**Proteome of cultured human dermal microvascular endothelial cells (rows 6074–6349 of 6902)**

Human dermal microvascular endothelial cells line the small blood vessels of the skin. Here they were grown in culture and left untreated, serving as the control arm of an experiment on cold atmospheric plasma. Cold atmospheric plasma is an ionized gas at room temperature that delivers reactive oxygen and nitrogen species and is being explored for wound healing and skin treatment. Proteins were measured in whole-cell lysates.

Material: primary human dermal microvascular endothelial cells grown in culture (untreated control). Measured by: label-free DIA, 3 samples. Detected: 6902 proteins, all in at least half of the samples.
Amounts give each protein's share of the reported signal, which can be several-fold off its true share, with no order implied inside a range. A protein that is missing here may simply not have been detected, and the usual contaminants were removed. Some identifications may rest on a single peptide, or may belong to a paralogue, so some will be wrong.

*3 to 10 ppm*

| Gene name | Description |
| --- | --- |
| ABL1 | Tyrosine-protein kinase ABL1 |
| ADAM15 | Disintegrin and metalloproteinase domain-containing protein 15 |
| ADGRG1 | Adhesion G-protein coupled receptor G1 |
| AGA | N(4)-(beta-N-acetylglucosaminyl)-L-asparaginase |
| ALG10 | Dol-P-Glc:Glc(2)Man(9)GlcNAc(2)-PP-Dol alpha-1,2-glucosyltransferase |
| ALG11 | GDP-Man:Man(3)GlcNAc(2)-PP-Dol alpha-1,2-mannosyltransferase |
| ALKBH3 | Alpha-ketoglutarate-dependent dioxygenase alkB homolog 3 |
| ALKBH8 | tRNA (carboxymethyluridine(34)-5-O)-methyltransferase ALKBH8 |
| ANKRD13A | Ankyrin repeat domain-containing protein 13A |
| ANKRD52 | Serine/threonine-protein phosphatase 6 regulatory ankyrin repeat subunit C |
| APBA3 | Amyloid-beta A4 precursor protein-binding family A member 3 |
| APBB2 | Amyloid beta precursor protein binding family B member 2 |
| ARHGEF10L | Rho guanine nucleotide exchange factor 10-like protein |
| ARIH1 | E3 ubiquitin-protein ligase ARIH1 |
| ATF6B | Cyclic AMP-dependent transcription factor ATF-6 beta |
| ATF7IP | Activating transcription factor 7-interacting protein 1 |
| ATG4C | Cysteine protease ATG4C |
| ATP6V0A2 | V-type proton ATPase 116 kDa subunit a 2 |
| AVEN | Cell death regulator Aven |
| B4GALT4 | Beta-1,4-galactosyltransferase 4 |
| BCAS4 | Breast carcinoma-amplified sequence 4 |
| BECN1 | Beclin-1 |
| BEND3 | BEN domain-containing protein 3 |
| BIRC5 | Baculoviral IAP repeat-containing protein 5 |
| BNIP2 | BCL2/adenovirus E1B 19 kDa protein-interacting protein 2 |
| BTBD1 | BTB/POZ domain-containing protein 1 |
| BTN3A1 | Butyrophilin subfamily 3 member A1 |
| C1orf43 | Protein C1orf43 |
| C2orf49 | Ashwin |
| CACNB3 | Voltage-dependent L-type calcium channel subunit beta-3 |
| CAPN5 | Calpain-5 |
| CASP9 | Caspase-9 |
| CAV2 | Caveolin-2 |
| CCDC85C | Coiled-coil domain-containing protein 85C |
| CCP110 | Centriolar coiled-coil protein of 110 kDa |
| CD320 | CD320 antigen |
| CD81 | CD81 antigen |
| CDC25B | M-phase inducer phosphatase 2 |
| CDC26 | Anaphase-promoting complex subunit CDC26 |
| CDC42SE2 | CDC42 small effector protein 2 |
| CDC7 | Cell division cycle 7-related protein kinase |
| CENPI | Centromere protein I |
| CEP76 | Centrosomal protein of 76 kDa |
| CHML | Rab proteins geranylgeranyltransferase component A 2 |
| CHPF2 | Chondroitin sulfate glucuronyltransferase |
| CHST3 | Carbohydrate sulfotransferase 3 |
| CISD2 | CDGSH iron-sulfur domain-containing protein 2 |
| CKMT1A | Creatine kinase U-type, mitochondrial |
| CLEC16A | Protein CLEC16A |
| CLN6 | Ceroid-lipofuscinosis neuronal protein 6 |
| CNOT6 | CCR4-NOT transcription complex subunit 6 |
| COA1 | Cytochrome c oxidase assembly factor 1 homolog |
| COL6A1 | Collagen alpha-1(VI) chain |
| COMMD6 | COMM domain-containing protein 6 |
| COX16 | Cytochrome c oxidase assembly protein COX16 homolog, mitochondrial |
| CPEB2 | Cytoplasmic polyadenylation element-binding protein 2 |
| CPQ | Carboxypeptidase Q |
| CRBN | Protein cereblon |
| CROT | Peroxisomal carnitine O-octanoyltransferase |
| CTDSP1 | Carboxy-terminal domain RNA polymerase II polypeptide A small phosphatase 1 |
| CTDSPL | CTD small phosphatase-like protein |
| CUEDC1 | CUE domain-containing protein 1 |
| CWF19L2 | CWF19-like protein 2 |
| CYLD | Ubiquitin carboxyl-terminal hydrolase CYLD |
| DDX11 | ATP-dependent DNA helicase DDX11 |
| DEF8 | Differentially expressed in FDCP 8 homolog |
| DFFB | DNA fragmentation factor subunit beta |
| DHRS11 | Dehydrogenase/reductase SDR family member 11 |
| DHRS13 | Dehydrogenase/reductase SDR family member 13 |
| DHRS4 | Dehydrogenase/reductase SDR family member 4 |
| DMKN | Dermokine |
| DMWD | Dystrophia myotonica WD repeat-containing protein |
| DMXL2 | DmX-like protein 2 |
| DNA2 | DNA replication ATP-dependent helicase/nuclease DNA2 |
| DNAAF2 | Protein kintoun |
| DNAJC14 | DnaJ homolog subfamily C member 14 |
| DOLPP1 | Dolichyldiphosphatase 1 |
| DONSON | Protein downstream neighbor of Son |
| DTX3L | E3 ubiquitin-protein ligase DTX3L |
| DYNC2LI1 | Cytoplasmic dynein 2 light intermediate chain 1 |
| DZIP3 | E3 ubiquitin-protein ligase DZIP3 |
| EDEM3 | ER degradation-enhancing alpha-mannosidase-like protein 3 |
| EDRF1 | Erythroid differentiation-related factor 1 |
| EFCAB14 | EF-hand calcium-binding domain-containing protein 14 |
| ELF1 | ETS-related transcription factor Elf-1 |
| EMSY | BRCA2-interacting transcriptional repressor EMSY |
| ERCC4 | DNA repair endonuclease XPF |
| ETNK1 | Ethanolamine kinase 1 |
| ETV3 | ETS translocation variant 3 |
| FADS3 | Fatty acid desaturase 3 |
| FAM118B | Protein FAM118B |
| FAM171A1 | Protein FAM171A1 |
| FAM171A2 | Protein FAM171A2 |
| FAM25A | Protein FAM25A |
| FARP2 | FERM, ARHGEF and pleckstrin domain-containing protein 2 |
| FBXL15 | F-box/LRR-repeat protein 15 |
| FBXL8 | F-box/LRR-repeat protein 8 |
| FBXO11 | F-box only protein 11 |
| FBXO17 | F-box only protein 17 |
| FBXO21 | F-box only protein 21 |
| FEZ2 | Fasciculation and elongation protein zeta-2 |
| FHIP2A | FHF complex subunit HOOK interacting protein 2A |
| FKBP7 | Peptidyl-prolyl cis-trans isomerase FKBP7 |
| FMNL1 | Formin-like protein 1 |
| FOXJ2 | Forkhead box protein J2 |
| GALNT10 | Polypeptide N-acetylgalactosaminyltransferase 10 |
| GEMIN8 | Gem-associated protein 8 |
| GGNBP2 | Gametogenetin-binding protein 2 |
| GLCE | D-glucuronyl C5-epimerase |
| GOLGA1 | Golgin subfamily A member 1 |
| GPALPP1 | GPALPP motifs-containing protein 1 |
| GPR39 | G-protein coupled receptor 39 |
| GPR89A | Golgi pH regulator A |
| GPSM2 | G-protein-signaling modulator 2 |
| GSTCD | Glutathione S-transferase C-terminal domain-containing protein |
| HAUS3 | HAUS augmin-like complex subunit 3 |
| HDAC8 | Histone deacetylase 8 |
| HIGD2A | HIG1 domain family member 2A, mitochondrial |
| HMGN1 | Non-histone chromosomal protein HMG-14 |
| HSPA12B | Heat shock 70 kDa protein 12B |
| IFNAR2-IL10RB | IFNAR2-IL10RB readthrough |
| INPP5B | Type II inositol 1,4,5-trisphosphate 5-phosphatase |
| IP6K1 | Inositol hexakisphosphate kinase 1 |
| IQCB1 | IQ calmodulin-binding motif-containing protein 1 |
| ISCU | Iron-sulfur cluster assembly enzyme ISCU |
| ITPRIPL2 | Inositol 1,4,5-trisphosphate receptor-interacting protein-like 2 |
| KANSL3 | KAT8 regulatory NSL complex subunit 3 |
| KBTBD4 | Kelch repeat and BTB domain-containing protein 4 |
| KCTD9 | BTB/POZ domain-containing protein KCTD9 |
| LCMT2 | tRNA wybutosine-synthesizing protein 4 |
| LIN9 | Protein lin-9 homolog |
| LLGL2 | LLGL scribble cell polarity complex component 2 |
| LRIF1 | Ligand-dependent nuclear receptor-interacting factor 1 |
| LRP8 | Low-density lipoprotein receptor-related protein 8 |
| LRRC8E | Volume-regulated anion channel subunit LRRC8E |
| LYST | Lysosomal-trafficking regulator |
| MANBA | Beta-mannosidase |
| MAP3K1 | Mitogen-activated protein kinase kinase kinase 1 |
| MAP3K6 | Mitogen-activated protein kinase kinase kinase 6 |
| MAPK7 | Mitogen-activated protein kinase 7 |
| MAPK8 | Mitogen-activated protein kinase 8 |
| MCM3AP | Germinal-center associated nuclear protein |
| ME3 | NADP-dependent malic enzyme, mitochondrial |
| MECR | Enoyl-[acyl-carrier-protein] reductase, mitochondrial |
| MED9 | Mediator of RNA polymerase II transcription subunit 9 |
| MIDEAS | Mitotic deacetylase-associated SANT domain protein |
| MINDY3 | Ubiquitin carboxyl-terminal hydrolase MINDY-3 |
| MITD1 | MIT domain-containing protein 1 |
| MITF | Microphthalmia-associated transcription factor |
| MOCS3 | Adenylyltransferase and sulfurtransferase MOCS3 |
| MPC1 | Mitochondrial pyruvate carrier 1 |
| MTERF4 | Transcription termination factor 4, mitochondrial |
| MTMR4 | Phosphatidylinositol-3,5-bisphosphate 3-phosphatase MTMR4 |
| MTNAP1 | Mitochondrial nucleoid-associated protein 1 |
| MTX3 | Metaxin-3 |
| MUL1 | Mitochondrial ubiquitin ligase activator of NFKB 1 |
| NAGLU | Alpha-N-acetylglucosaminidase |
| NDUFS6 | NADH dehydrogenase [ubiquinone] iron-sulfur protein 6, mitochondrial |
| NKTR | NK-tumor recognition protein |
| NOL12 | Nucleolar protein 12 |
| NRBP2 | Nuclear receptor-binding protein 2 |
| NUDT12 | NAD-capped RNA hydrolase NUDT12 |
| NUDT4 | Diphosphoinositol polyphosphate phosphohydrolase 2 |
| OBSL1 | Obscurin-like protein 1 |
| OPHN1 | Oligophrenin-1 |
| ORC1 | Origin recognition complex subunit 1 |
| PAXIP1 | PAX-interacting protein 1 |
| PDSS2 | All trans-polyprenyl-diphosphate synthase PDSS2 |
| PEX1 | Peroxisomal ATPase PEX1 |
| PEX26 | Peroxisome assembly protein 26 |
| PHF1 | PHD finger protein 1 |
| PHF21A | PHD finger protein 21A |
| PHLPP1 | PH domain leucine-rich repeat-containing protein phosphatase 1 |
| PI4K2B | Phosphatidylinositol 4-kinase type 2-beta |
| PLSCR1 | Phospholipid scramblase 1 |
| PNKD | Probable thioesterase PNKD |
| POMT1 | Protein O-mannosyl-transferase 1 |
| PPCDC | Phosphopantothenoylcysteine decarboxylase |
| PPIP5K1 | Inositol hexakisphosphate and diphosphoinositol-pentakisphosphate kinase 1 |
| PRDM10 | PR domain zinc finger protein 10 |
| PRKCZ | Protein kinase C zeta type |
| PRR12 | Proline-rich protein 12 |
| PTPRE | Receptor-type tyrosine-protein phosphatase epsilon |
| PTS | 6-pyruvoyl tetrahydrobiopterin synthase |
| PXK | PX domain-containing protein kinase-like protein |
| RAB3IL1 | Guanine nucleotide exchange factor for Rab-3A |
| RAB3IP | Rab-3A-interacting protein |
| RAVER2 | Ribonucleoprotein PTB-binding 2 |
| RBM23 | Probable RNA-binding protein 23 |
| RBSN | Rabenosyn-5 |
| RCN3 | Reticulocalbin-3 |
| RDH14 | Retinol dehydrogenase 14 |
| RECQL5 | ATP-dependent DNA helicase Q5 |
| REXO1 | RNA exonuclease 1 homolog |
| RFX3 | Transcription factor RFX3 |
| RIDA | 2-iminobutanoate/2-iminopropanoate deaminase |
| RIPK4 | Receptor-interacting serine/threonine-protein kinase 4 |
| RNF167 | E3 ubiquitin-protein ligase RNF167 |
| RNF41 | E3 ubiquitin-protein ligase NRDP1 |
| RSBN1L | Lysine-specific demethylase RSBN1L |
| RUFY3 | Protein RUFY3 |
| SAT2 | Thialysine N-epsilon-acetyltransferase |
| SERF2 | Small EDRK-rich factor 2 |
| SESN2 | Sestrin-2 |
| SFT2D3 | Vesicle transport protein SFT2C |
| SH3RF1 | E3 ubiquitin-protein ligase SH3RF1 |
| SLC17A5 | Sialin |
| SLC23A2 | Solute carrier family 23 member 2 |
| SLC25A51 | Mitochondrial nicotinamide adenine dinucleotide transporter SLC25A51 |
| SLC26A11 | Sodium-independent sulfate anion transporter |
| SLC9A6 | Sodium/hydrogen exchanger 6 |
| SMARCA2 | SWI/SNF-related matrix-associated actin-dependent regulator of chromatin subfamily A member 2 |
| SMARCAD1 | SWI/SNF-related matrix-associated actin-dependent regulator of chromatin subfamily A containing DEAD/H box 1 |
| SMIM8 | Small integral membrane protein 8 |
| SNAPC4 | snRNA-activating protein complex subunit 4 |
| SORBS1 | Sorbin and SH3 domain-containing protein 1 |
| SPDL1 | Protein Spindly |
| SPICE1 | Spindle and centriole-associated protein 1 |
| SREBF2 | Sterol regulatory element-binding protein 2 |
| SSH1 | Protein phosphatase Slingshot homolog 1 |
| STAMBPL1 | AMSH-like protease |
| STK35 | Serine/threonine-protein kinase 35 |
| STX2 | Syntaxin-2 |
| STYX | Serine/threonine/tyrosine-interacting protein |
| SUDS3 | Sin3 histone deacetylase corepressor complex component SDS3 |
| TADA2B | Transcriptional adapter 2-beta |
| TAF1B | TATA box-binding protein-associated factor RNA polymerase I subunit B |
| TANGO2 | Transport and Golgi organization protein 2 homolog |
| TBC1D8 | TBC1 domain family member 8 |
| TEDC1 | Tubulin epsilon and delta complex protein 1 |
| TEX2 | Testis-expressed protein 2 |
| TFPT | TCF3 fusion partner |
| TIMM10B | Mitochondrial import inner membrane translocase subunit Tim10 B |
| TLCD1 | TLC domain-containing protein 1 |
| TLN2 | Talin-2 |
| TMBIM1 | Protein lifeguard 3 |
| TMEM126B | Complex I assembly factor TMEM126B, mitochondrial |
| TMEM132A | Transmembrane protein 132A |
| TMEM231 | Transmembrane protein 231 |
| TMEM63A | Mechanosensitive cation channel TMEM63A |
| TMEM68 | DGAT1/2-independent enzyme synthesizing storage lipids |
| TNFRSF10A | Tumor necrosis factor receptor superfamily member 10A |
| TOP3B | DNA topoisomerase 3-beta-1 |
| TPRG1L | Tumor protein p63-regulated gene 1-like protein |
| TRIM44 | Tripartite motif-containing protein 44 |
| TROAP | Tastin |
| TSC1 | Hamartin |
| TSKU | Tsukushi |
| TSPAN6 | Tetraspanin-6 |
| TULP3 | Tubby-related protein 3 |
| TWNK | Twinkle mtDNA helicase |
| TXNL4B | Thioredoxin-like protein 4B |
| TYK2 | Non-receptor tyrosine-protein kinase TYK2 |
| UBXN2B | UBX domain-containing protein 2B |
| ULBP2 | UL16-binding protein 2 |
| UNC13D | Protein unc-13 homolog D |
| USP42 | Ubiquitin carboxyl-terminal hydrolase 42 |
| UVRAG | UV radiation resistance-associated gene protein |
| VPS37C | Vacuolar protein sorting-associated protein 37C |
| WASF1 | Actin-binding protein WASF1 |
| WDCP | WD repeat and coiled-coil-containing protein |
| WDR73 | Integrator complex assembly factor WDR73 |
| WDSUB1 | WD repeat, SAM and U-box domain-containing protein 1 |
| WRAP73 | WD repeat-containing protein WRAP73 |
| XPC | DNA repair protein complementing XP-C cells |
| YAE1 | Protein YAE1 homolog |
| ZCRB1 | Zinc finger CCHC-type and RNA-binding motif-containing protein 1 |
| ZFAND6 | AN1-type zinc finger protein 6 |
| ZFC3H1 | Zinc finger C3H1 domain-containing protein |
| ZKSCAN1 | Zinc finger protein with KRAB and SCAN domains 1 |
| ZMYM1 | Zinc finger MYM-type protein 1 |
| ZMYND11 | Zinc finger MYND domain-containing protein 11 |
| ZNF177 | Zinc finger protein 177 |
| ZNF316 | Zinc finger protein 316 |
| ZNF888 | Zinc finger protein 888 |
| ZNHIT6 | Box C/D snoRNA protein 1 |